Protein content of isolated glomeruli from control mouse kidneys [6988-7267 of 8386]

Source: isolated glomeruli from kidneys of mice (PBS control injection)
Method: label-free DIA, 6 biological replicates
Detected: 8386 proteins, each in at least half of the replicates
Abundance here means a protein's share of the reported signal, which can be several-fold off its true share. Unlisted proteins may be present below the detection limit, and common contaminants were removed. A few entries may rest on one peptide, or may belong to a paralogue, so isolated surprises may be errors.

| Rank | Gene name | Protein name | Abundance (ppm) | Found in |
| --- | --- | --- | --- | --- |
| 6988 | Rdh16f2 | Cis-retinol/3alpha hydroxysterol short-chain dehydrogenase-like protein | 3.2 | 6/6 |
| 6989 | Sh2b1 | SH2B adapter protein 1 | 3.2 | 6/6 |
| 6990 | Dgkh | Diacylglycerol kinase eta | 3.2 | 6/6 |
| 6991 | Igkv2-137 | Ig-like domain-containing protein | 3.2 | 6/6 |
| 6992 | 1700009N14Rik | GTP-binding nuclear protein Ran | 3.2 | 6/6 |
| 6993 | Ifi44 | Interferon-induced protein 44 | 3.2 | 6/6 |
| 6994 | Psmb9 | Proteasome subunit beta type-9 | 3.2 | 6/6 |
| 6995 | Dennd5b | DENN domain-containing protein 5B | 3.2 | 6/6 |
| 6996 | Txnl4b | Thioredoxin-like protein 4B | 3.2 | 6/6 |
| 6997 | Tatdn3 | Putative deoxyribonuclease TATDN3 | 3.2 | 6/6 |
| 6998 | Klkb1 | Plasma kallikrein | 3.2 | 5/6 |
| 6999 | Tm7sf3 | Transmembrane 7 superfamily member 3 | 3.2 | 6/6 |
| 7000 | Actr3b | Actin-related protein 3B | 3.2 | 6/6 |
| 7001 | Engase | Cytosolic endo-beta-N-acetylglucosaminidase | 3.2 | 6/6 |
| 7002 | Chst14 | Carbohydrate sulfotransferase 14 | 3.2 | 6/6 |
| 7003 | Serpinf2 | Alpha-2-antiplasmin | 3.2 | 6/6 |
| 7004 | Kpna2 | Importin subunit alpha-1 | 3.2 | 6/6 |
| 7005 | Trp53rka | Non-specific serine/threonine protein kinase | 3.2 | 6/6 |
| 7006 | Mthfs | 5-formyltetrahydrofolate cyclo-ligase | 3.2 | 6/6 |
| 7007 | Leng8 | Leukocyte receptor cluster member 8 homolog | 3.2 | 6/6 |
| 7008 | Gucy1a2 | Guanylate cyclase | 3.2 | 6/6 |
| 7009 | Ccm2 | Cerebral cavernous malformations protein 2 homolog | 3.2 | 6/6 |
| 7010 | Igkv6-25 | Ig-like domain-containing protein | 3.2 | 6/6 |
| 7011 | St6gal1 | Beta-galactoside alpha-2,6-sialyltransferase 1 | 3.1 | 6/6 |
| 7012 | Glt8d1 | Glycosyltransferase 8 domain-containing protein 1 | 3.1 | 6/6 |
| 7013 | Flvcr1 | Choline/ethanolamine transporter FLVCR1 | 3.1 | 5/6 |
| 7014 | Gne | Bifunctional UDP-N-acetylglucosamine 2-epimerase/N-acetylmannosamine kinase | 3.1 | 6/6 |
| 7015 | Tpgs2 | Tubulin polyglutamylase complex subunit 2 | 3.1 | 5/6 |
| 7016 | Prcp | Lysosomal Pro-X carboxypeptidase | 3.1 | 6/6 |
| 7017 | Cabin1 | Calcineurin-binding protein 1 | 3.1 | 6/6 |
| 7018 | Mtrf1 | Peptide chain release factor 1, mitochondrial | 3.1 | 6/6 |
| 7019 | Ppp2r2d | Serine/threonine-protein phosphatase 2A 55 kDa regulatory subunit B delta isoform | 3.1 | 5/6 |
| 7020 | MGI:96492 | Ig heavy chain V region 441 | 3.1 | 6/6 |
| 7021 | Rab13 | Ras-related protein Rab-13 | 3.1 | 6/6 |
| 7022 | Mcrs1 | Microspherule protein 1 | 3.1 | 6/6 |
| 7023 | Wdr45b | WD repeat domain phosphoinositide-interacting protein 3 | 3.1 | 6/6 |
| 7024 | Focad | Focadhesin | 3.1 | 4/6 |
| 7025 | Rspry1 | RING finger and SPRY domain-containing protein 1 | 3.1 | 6/6 |
| 7026 | B3galt6 | Beta-1,3-galactosyltransferase 6 | 3.1 | 6/6 |
| 7027 | Cdk5rap1 | Mitochondrial tRNA methylthiotransferase CDK5RAP1 | 3.1 | 5/6 |
| 7028 | Usp48 | Ubiquitin carboxyl-terminal hydrolase 48 | 3.1 | 6/6 |
| 7029 | Cntfr | Ciliary neurotrophic factor receptor subunit alpha | 3.1 | 6/6 |
| 7030 | Tnks | Poly [ADP-ribose] polymerase tankyrase-1 | 3.1 | 6/6 |
| 7031 | Herc4 | Probable E3 ubiquitin-protein ligase HERC4 | 3.1 | 6/6 |
| 7032 | Armcx3 | Armadillo repeat-containing X-linked protein 3 | 3.1 | 6/6 |
| 7033 | Gatad1 | GATA zinc finger domain-containing protein 1 | 3.1 | 6/6 |
| 7034 | Phrf1 | PHD and RING finger domain-containing protein 1 | 3.1 | 6/6 |
| 7035 | Evc | EvC complex member EVC | 3.1 | 6/6 |
| 7036 | Ubfd1 | Ubiquitin domain-containing protein UBFD1 | 3.1 | 6/6 |
| 7037 | Rab3il1 | Guanine nucleotide exchange factor for Rab-3A | 3.1 | 6/6 |
| 7038 | Tmem186 | Transmembrane protein 186 | 3.1 | 6/6 |
| 7039 | Kcnab2 | Voltage-gated potassium channel subunit beta-2 | 3.1 | 5/6 |
| 7040 | Mcl1 | Induced myeloid leukemia cell differentiation protein Mcl-1 homolog | 3.1 | 6/6 |
| 7041 | Smg9 | Nonsense-mediated mRNA decay factor SMG9 | 3.1 | 6/6 |
| 7042 | Mcm2 | DNA replication licensing factor MCM2 | 3.1 | 6/6 |
| 7043 | Saa4 | Serum amyloid A-4 protein | 3.1 | 6/6 |
| 7044 | Nrm | Nurim | 3.1 | 6/6 |
| 7045 | Col6a6 | Collagen alpha-6(VI) chain | 3.1 | 6/6 |
| 7046 | Herc1 | HECT and RLD domain-containing E3 ubiquitin protein ligase family member 1 | 3.1 | 6/6 |
| 7047 | Trim35 | E3 ubiquitin-protein ligase TRIM35 | 3.1 | 6/6 |
| 7048 | P01820 | Ig heavy chain V region PJ14 | 3.1 | 4/6 |
| 7049 | Ccdc134 | Coiled-coil domain-containing protein 134 | 3.1 | 6/6 |
| 7050 | Aopep | Aminopeptidase O | 3.1 | 6/6 |
| 7051 | Chmp7 | Charged multivesicular body protein 7 | 3.1 | 6/6 |
| 7052 | Pgcka1 | PDCD10 and GCKIII kinases-associated protein 1 | 3.1 | 6/6 |
| 7053 | Cradd | Death domain-containing protein CRADD | 3.1 | 5/6 |
| 7054 | Sh2d4a | SH2 domain-containing protein 4A | 3.1 | 6/6 |
| 7055 | Pibf1 | Progesterone immunomodulatory-binding factor 1 | 3.1 | 6/6 |
| 7056 | Zbtb8os | Protein archease | 3.1 | 6/6 |
| 7057 | Ttc21b | Tetratricopeptide repeat protein 21B | 3.1 | 6/6 |
| 7058 | Gpbp1 | Vasculin | 3.1 | 6/6 |
| 7059 | Pgs1 | CDP-diacylglycerol--glycerol-3-phosphate 3-phosphatidyltransferase, mitochondrial | 3 | 6/6 |
| 7060 | Tmem41a | Transmembrane protein 41A | 3 | 6/6 |
| 7061 | Maco1 | Macoilin | 3 | 6/6 |
| 7062 | Sema3b | Semaphorin-3B | 3 | 6/6 |
| 7063 | Foxo1 | Forkhead box protein O1 | 3 | 6/6 |
| 7064 | Lrig3 | Leucine-rich repeats and immunoglobulin-like domains protein 3 | 3 | 4/6 |
| 7065 | Daglb | Diacylglycerol lipase-beta | 3 | 6/6 |
| 7066 | Mvb12b | Multivesicular body subunit 12B | 3 | 6/6 |
| 7067 | TCAIM | T-cell activation inhibitor, mitochondrial | 3 | 6/6 |
| 7068 | Xrcc4 | DNA repair protein XRCC4 | 3 | 5/6 |
| 7069 | Trim8 | E3 ubiquitin-protein ligase TRIM8 | 3 | 6/6 |
| 7070 | Abraxas1 | BRCA1-A complex subunit Abraxas 1 | 3 | 6/6 |
| 7071 | 2610021A01Rik | RIKEN cDNA 2610021A01 gene | 3 | 6/6 |
| 7072 | Deptor | DEP domain-containing mTOR-interacting protein | 3 | 6/6 |
| 7073 | Ess2 | Splicing factor ESS-2 homolog | 3 | 6/6 |
| 7074 | Ifih1 | Interferon-induced helicase C domain-containing protein 1 | 3 | 6/6 |
| 7075 | Gtf2e1 | General transcription factor IIE subunit 1 | 3 | 6/6 |
| 7076 | Dlk1 | Protein delta homolog 1 | 3 | 6/6 |
| 7077 | Stk4 | Serine/threonine-protein kinase 4 | 3 | 6/6 |
| 7078 | Kdm1b | Lysine-specific histone demethylase 1B | 3 | 6/6 |
| 7079 | Nfx1 | Transcriptional repressor NF-X1 | 3 | 6/6 |
| 7080 | Kif13a | Kinesin-like protein KIF13A | 3 | 6/6 |
| 7081 | Arhgef10l | Rho guanine nucleotide exchange factor 10-like protein | 3 | 6/6 |
| 7082 | Rbm33 | RNA-binding protein 33 | 3 | 6/6 |
| 7083 | Pon1 | Serum paraoxonase/arylesterase 1 | 3 | 4/6 |
| 7084 | Gnptg | N-acetylglucosamine-1-phosphotransferase subunit gamma | 3 | 6/6 |
| 7085 | Slc2a8 | Solute carrier family 2, facilitated glucose transporter member 8 | 3 | 6/6 |
| 7086 | Aktip | AKT-interacting protein | 3 | 6/6 |
| 7087 | Prkar2b | cAMP-dependent protein kinase type II-beta regulatory subunit | 3 | 6/6 |
| 7088 | Armcx4 | Arm_2 domain-containing protein | 3 | 6/6 |
| 7089 | Cep57 | Centrosomal protein of 57 kDa | 3 | 6/6 |
| 7090 | Rskr | Ribosomal protein S6 kinase-related protein | 3 | 6/6 |
| 7091 | Fez2 | Fasciculation and elongation protein zeta-2 | 3 | 6/6 |
| 7092 | Ppp1r16b | Protein phosphatase 1 regulatory inhibitor subunit 16B | 3 | 6/6 |
| 7093 | Slc16a12 | Monocarboxylate transporter 12 | 3 | 6/6 |
| 7094 | Ift122 | Intraflagellar transport protein 122 homolog | 3 | 4/6 |
| 7095 | Pax2/Pax5 | Paired box protein Pax-2 | 3 | 6/6 |
| 7096 | Rwdd1 | RWD domain-containing protein 1 | 3 | 6/6 |
| 7097 | Slc2a4 | Solute carrier family 2, facilitated glucose transporter member 4 | 3 | 6/6 |
| 7098 | Ccsap | Centriole, cilia and spindle-associated protein | 3 | 6/6 |
| 7099 | Fastkd2 | FAST kinase domain-containing protein 2, mitochondrial | 3 | 6/6 |
| 7100 | Nsd2 | Histone-lysine N-methyltransferase NSD2 | 3 | 6/6 |
| 7101 | Sfr1 | Swi5-dependent recombination DNA repair protein 1 homolog | 3 | 6/6 |
| 7102 | Tada3 | Transcriptional adapter 3 | 3 | 6/6 |
| 7103 | Abhd17b | Alpha/beta hydrolase domain-containing protein 17B | 3 | 6/6 |
| 7104 | Col4a5 | Collagen IV NC1 domain-containing protein | 3 | 6/6 |
| 7105 | Myh6/Myh7 | Myosin-6 | 3 | 4/6 |
| 7106 | Fnip1 | Folliculin-interacting protein 1 | 3 | 6/6 |
| 7107 | Polr1e | DNA-directed RNA polymerase I subunit RPA49 | 3 | 6/6 |
| 7108 | Nop14 | Nucleolar protein 14 | 3 | 6/6 |
| 7109 | Tspyl1 | Testis-specific Y-encoded-like protein 1 | 3 | 6/6 |
| 7110 | Adamdec1 | ADAM DEC1 | 2.9 | 6/6 |
| 7111 | Stn1 | CST complex subunit STN1 | 2.9 | 6/6 |
| 7112 | Nom1 | Nucleolar MIF4G domain-containing protein 1 | 2.9 | 6/6 |
| 7113 | Dnajc5 | DnaJ homolog subfamily C member 5 | 2.9 | 6/6 |
| 7114 | Gabarap | Gamma-aminobutyric acid receptor-associated protein | 2.9 | 6/6 |
| 7115 | Fcgr2 | Low affinity immunoglobulin gamma Fc region receptor II | 2.9 | 6/6 |
| 7116 | Mfap3 | Microfibril-associated glycoprotein 3 | 2.9 | 6/6 |
| 7117 | Gjb1 | Gap junction beta-1 protein | 2.9 | 6/6 |
| 7118 | Lix1l | LIX1-like protein | 2.9 | 6/6 |
| 7119 | Mob1b | MOB kinase activator 1B | 2.9 | 6/6 |
| 7120 | Shprh | E3 ubiquitin-protein ligase SHPRH | 2.9 | 6/6 |
| 7121 | Rtp4 | Receptor-transporting protein 4 | 2.9 | 6/6 |
| 7122 | Arhgap45 | Rho GTPase-activating protein 45 | 2.9 | 6/6 |
| 7123 | Gab2 | GRB2-associated-binding protein 2 | 2.9 | 6/6 |
| 7124 | Dnajb2 | DnaJ homolog subfamily B member 2 | 2.9 | 6/6 |
| 7125 | Ugt3a1 | UDP-glucuronosyltransferase 3A1 | 2.9 | 6/6 |
| 7126 | Repin1 | DNA-binding protein REPIN1 | 2.9 | 6/6 |
| 7127 | Rapgef6 | Rap guanine nucleotide exchange factor (GEF) 6 | 2.9 | 6/6 |
| 7128 | Phf20l1 | PHD finger protein 20-like protein 1 | 2.9 | 6/6 |
| 7129 | Zfp407 | Zinc finger protein 407 | 2.9 | 6/6 |
| 7130 | Map2k3 | Dual specificity mitogen-activated protein kinase kinase 3 | 2.9 | 6/6 |
| 7131 | Usp30 | Ubiquitin carboxyl-terminal hydrolase 30 | 2.9 | 6/6 |
| 7132 | Magix | PDZ domain-containing protein MAGIX | 2.9 | 6/6 |
| 7133 | Nrbp1 | Nuclear receptor-binding protein | 2.9 | 6/6 |
| 7134 | Rffl | E3 ubiquitin-protein ligase rififylin | 2.9 | 6/6 |
| 7135 | Fam114a1 | Protein Noxp20 | 2.9 | 6/6 |
| 7136 | Tbc1d22b | Rab-GAP TBC domain-containing protein | 2.9 | 6/6 |
| 7137 | Tyw3 | tRNA wybutosine-synthesizing protein 3 homolog | 2.9 | 6/6 |
| 7138 | Lrp6 | Low-density lipoprotein receptor-related protein 6 | 2.9 | 6/6 |
| 7139 | Jmjd1c | Probable JmjC domain-containing histone demethylation protein 2C | 2.9 | 6/6 |
| 7140 | Arnt | Aryl hydrocarbon receptor nuclear translocator | 2.9 | 6/6 |
| 7141 | Wdr19 | WD repeat-containing protein 19 | 2.9 | 6/6 |
| 7142 | Supt20h | Transcription factor SPT20 homolog | 2.9 | 6/6 |
| 7143 | Atp6ap2 | Renin receptor | 2.9 | 6/6 |
| 7144 | Tmed3 | Transmembrane emp24 domain-containing protein 3 | 2.9 | 6/6 |
| 7145 | Osbpl1a | Oxysterol-binding protein-related protein 1 | 2.9 | 6/6 |
| 7146 | H2ac1 | Histone H2A | 2.9 | 3/6 |
| 7147 | Ypel5 | Protein yippee-like 5 | 2.9 | 6/6 |
| 7148 | Fgfr4 | Fibroblast growth factor receptor 4 | 2.9 | 6/6 |
| 7149 | Dcun1d2 | DCN1-like protein 2 | 2.9 | 6/6 |
| 7150 | Gm17087 | Predicted gene 17087 | 2.9 | 6/6 |
| 7151 | Traf5 | TNF receptor-associated factor 5 | 2.9 | 6/6 |
| 7152 | Igkv4-91 | Ig-like domain-containing protein | 2.9 | 5/6 |
| 7153 | Yaf2 | YY1-associated factor 2 | 2.9 | 6/6 |
| 7154 | Faim | Fas apoptotic inhibitory molecule 1 | 2.9 | 6/6 |
| 7155 | Pik3r4 | Phosphoinositide 3-kinase regulatory subunit 4 | 2.9 | 6/6 |
| 7156 | Nr1d1 | Nuclear receptor subfamily 1 group D member 1 | 2.9 | 6/6 |
| 7157 | E330021D16Rik | UBC core domain-containing protein | 2.9 | 3/6 |
| 7158 | Ighv11-1 | Ig-like domain-containing protein | 2.9 | 4/6 |
| 7159 | Ubxn2b | UBX domain-containing protein 2B | 2.8 | 6/6 |
| 7160 | Kdm5c | Lysine-specific demethylase 5C | 2.8 | 6/6 |
| 7161 | Smim24 | Small integral membrane protein 24 | 2.8 | 6/6 |
| 7162 | Tut4 | Terminal uridylyltransferase 4 | 2.8 | 6/6 |
| 7163 | Neil1 | Endonuclease 8-like 1 | 2.8 | 6/6 |
| 7164 | Ankzf1 | tRNA endonuclease ANKZF1 | 2.8 | 6/6 |
| 7165 | Angptl4 | Angiopoietin-related protein 4 | 2.8 | 6/6 |
| 7166 | Lpgat1 | Acyl-CoA:lysophosphatidylglycerol acyltransferase 1 | 2.8 | 6/6 |
| 7167 | Nol11 | Nucleolar protein 11 | 2.8 | 6/6 |
| 7168 | Chuk | Inhibitor of nuclear factor kappa-B kinase subunit alpha | 2.8 | 6/6 |
| 7169 | Ddx49 | Probable ATP-dependent RNA helicase DDX49 | 2.8 | 6/6 |
| 7170 | Slu7 | Pre-mRNA-splicing factor SLU7 | 2.8 | 6/6 |
| 7171 | Jak2 | Tyrosine-protein kinase JAK2 | 2.8 | 6/6 |
| 7172 | Zswim8 | Zinc finger SWIM domain-containing protein 8 | 2.8 | 6/6 |
| 7173 | Ski | Ski oncogene | 2.8 | 6/6 |
| 7174 | Ap1s3 | AP-1 complex subunit sigma-3 | 2.8 | 6/6 |
| 7175 | Med27 | Mediator of RNA polymerase II transcription subunit 27 | 2.8 | 6/6 |
| 7176 | Crlf2 | Cytokine receptor-like factor 2 | 2.8 | 6/6 |
| 7177 | Catsper4 | Cation channel sperm-associated protein 4 | 2.8 | 6/6 |
| 7178 | Tnfaip1 | BTB/POZ domain-containing adapter for CUL3-mediated RhoA degradation protein 2 | 2.8 | 6/6 |
| 7179 | Kctd5 | BTB/POZ domain-containing protein KCTD5 | 2.8 | 5/6 |
| 7180 | Wdtc1 | WD and tetratricopeptide repeats protein 1 | 2.8 | 4/6 |
| 7181 | Sp2 | Transcription factor Sp2 | 2.8 | 6/6 |
| 7182 | Sema3e | Semaphorin-3E | 2.8 | 6/6 |
| 7183 | Tlk1 | Serine/threonine-protein kinase tousled-like 1 | 2.8 | 5/6 |
| 7184 | Nek8 | Serine/threonine-protein kinase Nek8 | 2.8 | 6/6 |
| 7185 | Gipc3 | PDZ domain-containing protein GIPC3 | 2.8 | 6/6 |
| 7186 | Szt2 | KICSTOR complex protein SZT2 | 2.8 | 6/6 |
| 7187 | Fkbp14 | Peptidyl-prolyl cis-trans isomerase FKBP14 | 2.8 | 5/6 |
| 7188 | Ddit4l | DNA damage-inducible transcript 4-like protein | 2.8 | 5/6 |
| 7189 | Adss1 | Adenylosuccinate synthetase isozyme 1 | 2.8 | 6/6 |
| 7190 | Fads3 | Fatty acid desaturase 3 | 2.8 | 6/6 |
| 7191 | Ero1b | ERO1-like protein beta | 2.8 | 6/6 |
| 7192 | Zmat5 | Zinc finger matrin-type protein 5 | 2.8 | 6/6 |
| 7193 | Ell | RNA polymerase II elongation factor ELL | 2.8 | 6/6 |
| 7194 | Cop1 | E3 ubiquitin-protein ligase COP1 | 2.8 | 6/6 |
| 7195 | Dera | Deoxyribose-phosphate aldolase | 2.8 | 6/6 |
| 7196 | Elf1 | ETS-related transcription factor Elf-1 | 2.8 | 6/6 |
| 7197 | Dsg2 | Desmoglein-2 | 2.8 | 6/6 |
| 7198 | Ppp1r14b | Protein phosphatase 1 regulatory subunit 14B | 2.8 | 6/6 |
| 7199 | Bzw2 | eIF5-mimic protein 1 | 2.8 | 6/6 |
| 7200 | Tctn2 | Tectonic-2 | 2.8 | 6/6 |
| 7201 | Oaf | Out at first protein homolog | 2.8 | 6/6 |
| 7202 | Nsrp1 | Nuclear speckle splicing regulatory protein 1 | 2.8 | 6/6 |
| 7203 | Cibar1 | CBY1-interacting BAR domain-containing protein 1 | 2.8 | 6/6 |
| 7204 | Bicra | BRD4-interacting chromatin-remodeling complex-associated protein | 2.8 | 6/6 |
| 7205 | Uqcc5 | Ubiquinol-cytochrome c reductase complex assembly factor 5 | 2.8 | 6/6 |
| 7206 | Ndufaf8 | NADH dehydrogenase [ubiquinone] 1 alpha subcomplex assembly factor 8 | 2.8 | 6/6 |
| 7207 | Fxyd5 | FXYD domain-containing ion transport regulator 5 | 2.7 | 6/6 |
| 7208 | Dnaja4 | DnaJ homolog subfamily A member 4 | 2.7 | 6/6 |
| 7209 | Srpk1 | SRSF protein kinase 1 | 2.7 | 6/6 |
| 7210 | Adat3 | Probable inactive tRNA-specific adenosine deaminase-like protein 3 | 2.7 | 6/6 |
| 7211 | Xylt2 | Xylosyltransferase 2 | 2.7 | 6/6 |
| 7212 | Gm50478 | Predicted gene, 50478 | 2.7 | 6/6 |
| 7213 | Def8 | Differentially expressed in FDCP 8 | 2.7 | 6/6 |
| 7214 | Atp6v0a2 | V-type proton ATPase 116 kDa subunit a 2 | 2.7 | 6/6 |
| 7215 | Patz1 | POZ (BTB) and AT hook-containing zinc finger 1 | 2.7 | 6/6 |
| 7216 | Spns1 | Protein spinster homolog 1 | 2.7 | 6/6 |
| 7217 | Sox18 | Transcription factor SOX-18 | 2.7 | 6/6 |
| 7218 | Hecw2 | E3 ubiquitin-protein ligase HECW2 | 2.7 | 6/6 |
| 7219 | Jmy | Junction-mediating and -regulatory protein | 2.7 | 6/6 |
| 7220 | Akap11 | A kinase (PRKA) anchor protein 11 | 2.7 | 6/6 |
| 7221 | Shb | SH2 domain-containing adapter protein B | 2.7 | 6/6 |
| 7222 | Lats1 | Serine/threonine-protein kinase LATS1 | 2.7 | 6/6 |
| 7223 | Clock | Circadian locomoter output cycles protein kaput | 2.7 | 6/6 |
| 7224 | 2700097O09Rik | RIKEN cDNA 2700097O09 gene | 2.7 | 5/6 |
| 7225 | Pex26 | Peroxisome assembly protein 26 | 2.7 | 6/6 |
| 7226 | Lin37 | Protein lin-37 homolog | 2.7 | 6/6 |
| 7227 | Cep131 | Centrosomal protein of 131 kDa | 2.7 | 6/6 |
| 7228 | Phyhd1 | Phytanoyl-CoA dioxygenase domain-containing protein 1 | 2.7 | 6/6 |
| 7229 | Rexo4 | RNA exonuclease 4 | 2.7 | 6/6 |
| 7230 | Sbno1 | Protein strawberry notch homolog 1 | 2.7 | 6/6 |
| 7231 | Rab27b | Ras-related protein Rab-27B | 2.7 | 6/6 |
| 7232 | Acvrl1 | Activin receptor type-1-like | 2.7 | 6/6 |
| 7233 | Nfatc1 | Nuclear factor of activated T-cells, cytoplasmic 1 | 2.7 | 4/6 |
| 7234 | Tmcc1 | Transmembrane and coiled-coil domains protein 1 | 2.7 | 6/6 |
| 7235 | Lin9 | Protein lin-9 homolog | 2.7 | 6/6 |
| 7236 | Nin | Ninein | 2.7 | 6/6 |
| 7237 | Atp6v0c | V-type proton ATPase 16 kDa proteolipid subunit c | 2.7 | 6/6 |
| 7238 | Auts2 | Autism susceptibility gene 2 protein homolog | 2.7 | 6/6 |
| 7239 | Sclt1 | Sodium channel and clathrin linker 1 | 2.7 | 6/6 |
| 7240 | Larp1b | HTH La-type RNA-binding domain-containing protein | 2.7 | 6/6 |
| 7241 | Angpt2 | Angiopoietin-2 | 2.7 | 6/6 |
| 7242 | Usp54 | Ubiquitin carboxyl-terminal hydrolase 54 | 2.7 | 6/6 |
| 7243 | Chd6 | Chromodomain-helicase-DNA-binding protein 6 | 2.7 | 6/6 |
| 7244 | Clk3 | Dual specificity protein kinase CLK3 | 2.7 | 6/6 |
| 7245 | Ppp4r3a | Serine/threonine-protein phosphatase 4 regulatory subunit 3A | 2.7 | 6/6 |
| 7246 | Garem1 | GRB2-associated and regulator of MAPK protein | 2.7 | 4/6 |
| 7247 | Tubb1 | Tubulin beta-1 chain | 2.7 | 6/6 |
| 7248 | Ptgds | Prostaglandin-H2 D-isomerase | 2.7 | 6/6 |
| 7249 | Kdm6a | Lysine-specific demethylase 6A | 2.7 | 6/6 |
| 7250 | Ramp3 | Receptor activity-modifying protein 3 | 2.7 | 5/6 |
| 7251 | Ercc4 | DNA repair endonuclease XPF | 2.6 | 6/6 |
| 7252 | Fam13c | Protein FAM13C | 2.6 | 6/6 |
| 7253 | Slc14a1 | Urea transporter 1 | 2.6 | 5/6 |
| 7254 | Pus7 | Pseudouridylate synthase 7 homolog | 2.6 | 6/6 |
| 7255 | Sema3f | Semaphorin-3F | 2.6 | 6/6 |
| 7256 | Ift88 | Intraflagellar transport protein 88 homolog | 2.6 | 6/6 |
| 7257 | Casz1 | Zinc finger protein castor homolog 1 | 2.6 | 6/6 |
| 7258 | Irf9 | Interferon regulatory factor 9 | 2.6 | 5/6 |
| 7259 | Ppt2 | Lysosomal thioesterase PPT2 | 2.6 | 6/6 |
| 7260 | Slc35e1 | Solute carrier family 35 member E1 | 2.6 | 6/6 |
| 7261 | Cog3 | Conserved oligomeric Golgi complex subunit 3 | 2.6 | 6/6 |
| 7262 | Prepl | Prolyl endopeptidase-like | 2.6 | 6/6 |
| 7263 | Nt5dc2 | 5'-nucleotidase domain-containing 2 | 2.6 | 6/6 |
| 7264 | Parg | Poly(ADP-ribose) glycohydrolase | 2.6 | 6/6 |
| 7265 | Prmt1 | Protein arginine N-methyltransferase 1 | 2.6 | 6/6 |
| 7266 | Cwc22 | Pre-mRNA-splicing factor CWC22 homolog | 2.6 | 6/6 |
| 7267 | Scrn1 | Secernin-1 | 2.6 | 6/6 |